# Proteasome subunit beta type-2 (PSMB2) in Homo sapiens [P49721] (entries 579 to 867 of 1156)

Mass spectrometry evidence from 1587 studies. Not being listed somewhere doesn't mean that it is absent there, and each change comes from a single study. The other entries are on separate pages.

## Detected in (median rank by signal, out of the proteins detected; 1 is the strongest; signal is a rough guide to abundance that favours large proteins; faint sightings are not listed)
• KURAMOCHI cells; rank 1100 of 5100 (1 study)
• skin mast cells; rank 800 of 2900 (1 study)
• brain organoids (Homo sapiens with Oropouche virus); rank 1100 of 5200 (1 study)
• HMC3 cells; rank 1300 of 8100 (2 studies, 1200 to 1500)
• SK-N-SH cells (Homo sapiens with Severe acute respiratory syndrome coronavirus 2); rank 1000 of 4600 (1 study)
• hepatocyte spheroids; rank 850 of 3200 (3 studies, 690 to 960)
• IGROV1 cells; rank 1100 of 5200 (1 study)
• SNU-423 cells; rank 1200 of 6600 (1 study)
• triple-negative breast cancer cells; rank 720 of 2300 (1 study)
• skeletal muscle organoids; rank 460 of 920 (1 study)
• A431/CCKBR cells; rank 900 of 3500 (1 study)
• Patu-T cells; rank 790 of 2800 (1 study)
• myotubes; rank 760 of 2500 (3 studies, 550 to 1300)
• HSMM-C3 cells; rank 970 of 4100 (1 study)
• meninges; rank 800 of 2800 (2 studies, 380 to 1200)
• UPMD2 cells; rank 850 of 3200 (1 study)
• Ishikawa cells; rank 1100 of 5400 (2 studies, 730 to 1500)
• visceral adipose tissue; rank 720 of 2300 (3 studies, 540 to 1200)
• bronchial epithelial cells; rank 930 of 3700 (3 studies, 560 to 1100)
• Huh7 cells (Homo sapiens with Dengue virus); rank 650 of 1800 (1 study)
• frontal lobe; rank 830 of 3000 (1 study)
• nasal mucosa; rank 970 of 4000 (1 study)
• 92-1 cells; rank 830 of 2900 (1 study)
• 3D intestinal model (Homo sapiens with Entamoeba histolytica); rank 540 of 1200 (1 study)
• C1R cells; rank 730 of 2200 (1 study)
• medulla oblongata; rank 830 of 2900 (1 study)
• neuroblastoma cells; rank 610 of 1600 (3 studies, 260 to 2300)
• WM239A cells; rank 1300 of 7200 (1 study)
• H1792 cells; rank 830 of 2900 (1 study)
• glioblastoma stem cells; rank 840 of 2900 (2 studies, 380 to 1300)
• skin; rank 760 of 2400 (12 studies, middle half 490 to 910)
• patient-derived glioblastoma cells; rank 990 of 4100 (1 study)
• OMM2.3 cells; rank 890 of 3300 (1 study)
• Expi293F cells; rank 910 of 3400 (1 study)
• SUIT-2.028 cells; rank 650 of 1700 (1 study)
• testis; rank 970 of 3900 (2 studies, 230 to 1700)
• mature scar; rank 590 of 1400 (1 study)
• cortical plate; rank 800 of 2600 (1 study)
• EBC-1 cells; rank 1100 of 5000 (2 studies, 640 to 1600)
• RPE1 cells; rank 870 of 3000 (5 studies, 530 to 1400)
• luminal progenitor cells; rank 1200 of 5800 (1 study)
• 3D intestinal model; rank 520 of 1100 (1 study)
• Panc 10.05 cells; rank 1200 of 5500 (1 study)
• THP-1 macrophages (Homo sapiens with Vaccinia virus); rank 1300 of 7200 (1 study)
• SK-OV-3 cells; rank 1000 of 4400 (4 studies, 510 to 1500)
• HCC827 cells; rank 1100 of 4500 (2 studies, 660 to 1500)
• glioblastoma tumor; rank 890 of 3100 (1 study)
• CD3+ T cells; rank 880 of 3100 (1 study)
• MRC-5 cells (Homo sapiens with Simian adenovirus Y25 with Severe acute respiratory syndrome coronavirus 2); rank 1200 of 5900 (1 study)
• intrahepatic cholangiocarcinoma cell lines; rank 820 of 2700 (1 study)
• femoral artery; rank 960 of 3600 (1 study)
• 1BR3-hTERT cells; rank 1400 of 7400 (1 study)
• cardiac microtissue; rank 910 of 3300 (1 study)
• epidermal keratinocytes; rank 860 of 2900 (3 studies, 540 to 1200)
• PL45 cells; rank 790 of 2500 (1 study)
• LM2 cells; rank 1400 of 7400 (1 study)
• endometrial organoids; rank 520 of 1100 (1 study)
• HPNE cells; rank 1100 of 4900 (1 study)
• platelets; rank 930 of 3300 (6 studies, 630 to 1400)
• endometrial stromal cells; rank 580 of 1300 (1 study)
• NUGC cells; rank 770 of 2200 (1 study)
• H1688 cells; rank 750 of 2200 (1 study)
• saliva; rank 450 of 750 (6 studies, 300 to 570)
• MRC-5 cells; rank 970 of 3600 (2 studies, 690 to 1300)
• A549 cells (Homo sapiens with Simian adenovirus Y25 with Severe acute respiratory syndrome coronavirus 2); rank 1300 of 6400 (1 study)
• cerebellum; rank 990 of 3700 (5 studies, 500 to 2200)
• SiHa cells; rank 620 of 1400 (1 study)
• LNCaP-abl cells; rank 710 of 1900 (1 study)
• pleura; rank 1200 of 5500 (1 study)
• urinary bladder; rank 910 of 3100 (2 studies, 890 to 930)
• glioblastoma cells; rank 990 of 3600 (7 studies, 220 to 1700)
• OVSAHO cells; rank 1200 of 5000 (1 study)
• KM12L4a cells; rank 1200 of 5600 (1 study)
• bladder cancer cell lines; rank 1200 of 4900 (1 study)
• HFFF2 cells (Homo sapiens with Human betaherpesvirus 5); rank 1400 of 6800 (1 study)
• endothelial cells; rank 1100 of 4300 (1 study)
• stem cell-derived cerebral organoids; rank 1200 of 5600 (1 study)
• PC-3 and PC-3M cells; rank 850 of 2600 (1 study)
• iPSC-derived cardiac cells; rank 1400 of 6800 (1 study)
• heart; rank 880 of 2800 (5 studies, 370 to 1400)
• blood platelets; rank 730 of 1900 (3 studies, 580 to 1100)
• KM12 cells; rank 1200 of 5500 (2 studies, 500 to 2000)
• RT-112 cells; rank 850 of 2600 (2 studies, 670 to 1000)
• foreskin fibroblasts; rank 920 of 3000 (3 studies, 250 to 1800)
• iris; rank 880 of 2800 (1 study)
• lung; rank 980 of 3400 (9 studies, middle half 810 to 1100)
• hippocampus; rank 1100 of 4100 (4 studies, 960 to 2300)
• nasal secretions; rank 630 of 1400 (1 study)
• fibroblastic foci; rank 760 of 2000 (2 studies, 490 to 1000)
• gingival crevicular fluid; rank 510 of 880 (1 study)
• MKN cells; rank 800 of 2200 (1 study)
• olfactory bulb; rank 940 of 3000 (2 studies, 740 to 1100)
• cortical organoids; rank 1200 of 4800 (5 studies, 590 to 2500)
• skeletal muscle fibers; rank 760 of 2000 (6 studies, 620 to 1200)
• RERF-LC-KJ cells; rank 980 of 3300 (1 study)
• COR-L24 cells; rank 1600 of 8500 (1 study)
• GSC456 glioblastoma stem cells; rank 1400 of 7000 (1 study)
• liver microtissues; rank 620 of 1300 (1 study)
• SGBS preadipocytes; rank 880 of 2600 (1 study)
• UPMM3 cells; rank 980 of 3200 (1 study)
• dermis; rank 870 of 2500 (2 studies, 590 to 1100)
• brainstem; rank 1100 of 4000 (1 study)
• infrarenal aorta; rank 840 of 2300 (1 study)
• lymphoblastoid cells; rank 1000 of 3600 (2 studies)
• adrenal medulla; rank 860 of 2400 (1 study)
• seminal vesicle; rank 750 of 1800 (1 study)
• SW1990 cells; rank 1500 of 7000 (1 study)
• T-ALL cells; rank 1200 of 4800 (2 studies, 1200 to 1300)
• monocyte-derived dendritic cells; rank 820 of 2100 (1 study)
• cytotrophoblast progenitor cells; rank 960 of 2900 (1 study)
• bone marrow stromal cells; rank 950 of 2800 (2 studies, 810 to 1100)
• SW1710 cells; rank 900 of 2500 (1 study)
• internal thoracic artery endothelial cells; rank 980 of 3000 (1 study)
• BT-20 cells; rank 1400 of 6000 (2 studies, 180 to 2600)
• NLF cells; rank 1100 of 3600 (1 study)
• skin-derived mast cells; rank 1200 of 4100 (1 study)
• conventional CD4+ T cells; rank 990 of 3000 (1 study)
• Hs68 cells; rank 620 of 1200 (1 study)
• ML-2 cells; rank 1400 of 5800 (1 study)
• CaOV3 cells; rank 1300 of 5000 (1 study)
• Caco-2 cells (Homo sapiens with Severe acute respiratory syndrome coronavirus 2); rank 1300 of 5100 (4 studies, 1000 to 1700)
• esophagus; rank 1100 of 3400 (5 studies, 610 to 1600)
• regulatory T cells; rank 1000 of 3100 (1 study)
• pancreatic islets; rank 1300 of 4700 (3 studies, 340 to 1500)
• anus; rank 940 of 2600 (1 study)
• cortical neurons; rank 860 of 2200 (1 study)
• kidney; rank 1000 of 3100 (8 studies, middle half 920 to 1500)
• BPH1 cells; rank 740 of 1600 (1 study)
• Tig120 fibroblasts; rank 1100 of 3500 (1 study)
• tumor; rank 1500 of 6200 (1 study)
• mitral valve; rank 1000 of 3000 (1 study)
• bronchoalveolar lavage fluid; rank 820 of 1900 (4 studies, 440 to 3200)
• iPSC-derived astrocytes (Homo sapiens with JC polyomavirus); rank 1600 of 7600 (1 study)
• tonsil; rank 1100 of 3600 (2 studies, 400 to 1800)
• MOLT-4 cells; rank 1400 of 5600 (2 studies, 1100 to 1700)
• BT-549 cells; rank 1400 of 5900 (4 studies, 860 to 2800)
• Hep3B2.1-7 cells; rank 1500 of 6600 (1 study)
• LM3 cells; rank 1400 of 5300 (1 study)
• iPSC-derived macrophages; rank 1300 of 4500 (4 studies, 510 to 1800)
• premotor cortex; rank 1100 of 3700 (1 study)
• cultured breast cell line; rank 1600 of 6900 (1 study)
• HaCaT cells (Homo sapiens with Human alphaherpesvirus 1); rank 1400 of 5800 (1 study)
• cartilage chondrocytes; rank 1100 of 3100 (1 study)
• Ewing sarcoma xenograft tumors (Homo sapiens with Mus musculus); rank 1400 of 5600 (1 study)
• kidney tubules; rank 1300 of 5000 (1 study)
• renal proximal tubular epithelial cells (Homo sapiens with BK polyomavirus); rank 1700 of 7500 (1 study)
• urothelial tumor cells; rank 1200 of 3700 (1 study)
• retinal pigment epithelium; rank 1600 of 7100 (1 study)
• intracellular in epithelial cells (Pseudomonas aeruginosa with Homo sapiens); rank 1200 of 4200 (1 study)
• renal proximal tubular epithelial cells; rank 1700 of 7500 (1 study)
• pancreatic cancer cells; rank 1500 of 6300 (3 studies, 260 to 2200)
• uterine fluid; rank 950 of 2400 (1 study)
• ovary; rank 1200 of 3600 (2 studies, 1100 to 1200)
• midbrain organoids; rank 1300 of 4400 (2 studies, 850 to 1700)
• colon mucosa; rank 1200 of 3700 (4 studies, 580 to 1300)
• pancreatic tumor stroma; rank 850 of 1900 (1 study)
• esophageal epithelium; rank 970 of 2500 (1 study)
• TT cells; rank 1800 of 8100 (1 study)
• QH cells; rank 1200 of 3500 (1 study)
• MDA-MB-231-LM2 cells; rank 1500 of 5600 (1 study)
• NBL-S cells; rank 1200 of 3900 (1 study)
• acute myeloid leukemia cells; rank 1300 of 4300 (1 study)
• cerebellar white matter; rank 590 of 890 (1 study)
• AC16 cells (Homo sapiens with Severe acute respiratory syndrome coronavirus 2); rank 1300 of 4400 (1 study)
• amnion; rank 910 of 2100 (1 study)
• A549-hACE2 cells; rank 1600 of 6700 (1 study)
• type 1 skeletal muscle fibers; rank 860 of 1900 (1 study)
• ascending colon; rank 950 of 2300 (1 study)
• VL-17A cells; rank 1600 of 6100 (1 study)
• C-33 A cells; rank 740 of 1400 (1 study)
• OSU-CLL cells; rank 580 of 840 (1 study)
• KBM-7 cells; rank 1800 of 7500 (1 study)
• oral squamous cell carcinoma; rank 1400 of 4600 (1 study)
• HFFF2 cells; rank 1700 of 6700 (1 study)
• aortic valve; rank 1300 of 3800 (1 study)
• SK-BR-3 cells; rank 1500 of 5600 (3 studies, 390 to 2200)
• metastatic pancreatic ductal adenocarcinoma tumor; rank 1700 of 7000 (1 study)
• SU.86.86 cells; rank 1800 of 7900 (1 study)
• breast; rank 1000 of 2600 (5 studies, 310 to 1600)
• 3D bone model; rank 1200 of 3300 (1 study)
• fibroblasts (Homo sapiens with human cytomegalovirus); rank 1700 of 6600 (1 study)
• A549-hACE2 cells (Homo sapiens with Severe acute respiratory syndrome coronavirus 2); rank 1700 of 6700 (1 study)
• ileum; rank 1200 of 3500 (1 study)
• tumor-associated macrophages; rank 1400 of 4700 (2 studies, 1200 to 1600)
• nasal epithelium ALI culture; rank 1300 of 4300 (1 study)
• oocytes; rank 900 of 1900 (1 study)
• kidney cortex; rank 1200 of 3100 (3 studies, 410 to 1300)
• skeletal muscle myotubes; rank 1200 of 3400 (2 studies, 520 to 1900)
• AMO-1 cells; rank 1300 of 3900 (2 studies, 890 to 1700)
• placental villi; rank 1200 of 3200 (1 study)
• WPMY-1 cells; rank 1200 of 3100 (1 study)
• olfactory mucosa; rank 1200 of 3300 (1 study)
• liver spheroids; rank 1600 of 5900 (1 study)
• N/TERT-1 keratinocytes; rank 1700 of 6900 (1 study)
• urothelial tumoroids; rank 1300 of 3800 (1 study)
• paraganglioma; rank 1200 of 3500 (1 study)
• naive pluripotent stem cells; rank 1400 of 4300 (1 study)
• HFFF-TERT fibroblasts (Homo sapiens with Vaccinia virus); rank 1800 of 6900 (2 studies, 1200 to 2300)
• ABC-1 cells; rank 1200 of 3300 (1 study)
• blood plasma; rank 680 of 1000 (2 studies, 590 to 780)
• BeWo b30 cells; rank 1300 of 4000 (1 study)
• urothelial cells (Homo sapiens with BK polyomavirus); rank 1800 of 7500 (1 study)
• Huh7 cells (Homo sapiens with MERS coronavirus); rank 1800 of 6900 (1 study)
• temporal cortex; rank 1600 of 5300 (1 study)
• HFE cells; rank 880 of 1700 (1 study)
• nasal epithelium ALI culture (Homo sapiens with Severe acute respiratory syndrome coronavirus 2); rank 1400 of 4300 (1 study)
• thoracic aorta; rank 1800 of 6800 (1 study)
• urothelial cells; rank 1900 of 7500 (1 study)
• iPSC-derived cortical neurons; rank 1600 of 5500 (2 studies, 860 to 2300)
• embryoid bodies; rank 1800 of 7200 (1 study)
• thyroid; rank 980 of 2000 (2 studies, 890 to 1100)
• HFFF-TERT fibroblasts; rank 1800 of 6900 (2 studies, 1100 to 2500)
• iPSC-derived skeletal muscle cells; rank 740 of 1200 (1 study)
• TEX cells; rank 1800 of 6800 (1 study)
• MD55A3 cells; rank 1900 of 7700 (1 study)
• alveolar type 2 epithelial cells; rank 1100 of 2600 (1 study)
• MCF7-TR cells; rank 800 of 1300 (1 study)
• intermediate monocytes; rank 1400 of 4100 (1 study)
• Flp-In T-REx 293 cells; rank 2100 of 8300 (1 study)
• synovial membrane; rank 1900 of 7000 (1 study)
• middle temporal gyrus; rank 1300 of 3200 (1 study)
• SCaBER cells; rank 1700 of 5400 (1 study)
• PEO1 cells; rank 1800 of 6300 (1 study)
• bone marrow stromal stem cells; rank 1400 of 3700 (1 study)
• sensorimotor cortex; rank 1300 of 3200 (1 study)
• craniopharyngioma; rank 1400 of 3600 (1 study)
• cerebral cortex; rank 1700 of 5500 (5 studies, 330 to 3700)
• prefrontal cortex; rank 940 of 1600 (3 studies, 490 to 3200)
• frontal cortex; rank 1400 of 3700 (5 studies, 990 to 2400)
• iPSC-derived retinal pigment epithelium; rank 2000 of 7600 (1 study)
• sonicate fluid; rank 1200 of 2700 (1 study)
• tubulointerstitium; rank 840 of 1300 (1 study)
• temporal lobe; rank 1500 of 3800 (1 study)
• CHP-212 cells; rank 1000 of 1900 (1 study)
• prostate tumor orthograft (Homo sapiens with Mus musculus); rank 1300 of 3000 (1 study)
• gingiva; rank 900 of 1400 (1 study)
• dermal microvascular endothelial cells; rank 2000 of 6700 (2 studies, 290 to 3600)
• urine; rank 1100 of 2300 (1 study)
• ARPE-19 cells; rank 2000 of 6600 (2 studies, 720 to 3200)
• muscle-tendon tissue; rank 1300 of 3000 (1 study)
• ovarian carcinoma; rank 1600 of 4400 (1 study)
• podocytes; rank 1300 of 2700 (2 studies, 710 to 1800)
• TIG-3 cells; rank 2000 of 6700 (1 study)
• dermal interstitial fluid; rank 880 of 1300 (1 study)
• iPSC-derived neural stem cells; rank 960 of 1500 (1 study)
• left atrial appendage; rank 1200 of 2200 (1 study)
• KYSE-270 cells; rank 2300 of 8300 (1 study)
• RMG-1 cells; rank 1300 of 2500 (1 study)
• lymph node; rank 1100 of 2000 (1 study)
• lung airway cells; rank 980 of 1500 (1 study)
• fibroblasts (Homo sapiens with Human betaherpesvirus 5); rank 2100 of 6900 (1 study)
• LNCaP AI cells; rank 2100 of 6700 (1 study)
• PANC-1 and stellate cell co-culture; rank 1200 of 2200 (1 study)
• placental villi (Homo sapiens with Zika virus); rank 1500 of 3200 (1 study)
• iPSC-derived neural stem cells (Homo sapiens with Dengue virus); rank 1000 of 1500 (1 study)
• C3A cells; rank 1600 of 3400 (1 study)
• white matter; rank 1900 of 5200 (2 studies, 900 to 3000)
• breast cell lines; rank 1300 of 2300 (1 study)
• spleen; rank 1500 of 3200 (1 study)
• decidua; rank 1200 of 1900 (1 study)
• Purkinje cells; rank 1600 of 3400 (1 study)
• WI-38 cells; rank 1400 of 2500 (1 study)
• MEL202 R625G-DEG cells; rank 2500 of 7900 (1 study)
• KMS-34 cells; rank 1900 of 4700 (1 study)
• HFFF-TERT fibroblasts (Homo sapiens with human cytomegalovirus); rank 2200 of 5800 (1 study)
• valve interstitial cells; rank 2500 of 7600 (1 study)
• soleus muscle; rank 2000 of 4700 (2 studies, 560 to 3400)
• mammary epithelial and breast cancer cell lines; rank 1900 of 4300 (1 study)
• parietal cortex; rank 1800 of 3700 (1 study)
• HBLAK cells; rank 1400 of 2400 (1 study)
• HLE-B3 cells; rank 2000 of 4600 (1 study)
• NCI-H1568 cells; rank 2500 of 7200 (1 study)
• HFFF-TERT fibroblasts (Homo sapiens with Human betaherpesvirus 5); rank 2500 of 7000 (2 studies, 1700 to 3300)
• amniotic fluid cells; rank 1400 of 2200 (2 studies, 1000 to 1800)
• HCA2 fibroblasts; rank 1300 of 2000 (1 study)
• JJN-3 cells; rank 2800 of 8400 (1 study)
• dental plaque (microbial community with Homo sapiens); rank 1600 of 2500 (1 study)
• D283 Med cells; rank 3100 of 9600 (1 study)
• bile duct; rank 2100 of 4600 (1 study)
• low-grade serous ovarian carcinoma cell lines; rank 2300 of 5500 (1 study)
• cancer cell lines; rank 2600 of 6900 (2 studies, 720 to 4500)
• NCI-H929 cells; rank 2900 of 8500 (1 study)
• kidney tubulointerstitium; rank 2600 of 6800 (1 study)
• motor cortex; rank 1800 of 3000 (1 study)
• fibroblasts (Homo sapiens with Murine respirovirus); rank 2800 of 7300 (1 study)
• OKF6/TERT1 cells; rank 2200 of 4100 (1 study)
• trophectoderm stem cells; rank 1900 of 3000 (1 study)
• Hs 578T cells; rank 2600 of 5600 (2 studies, 2100 to 3000)
• K029A cells; rank 2900 of 6600 (1 study)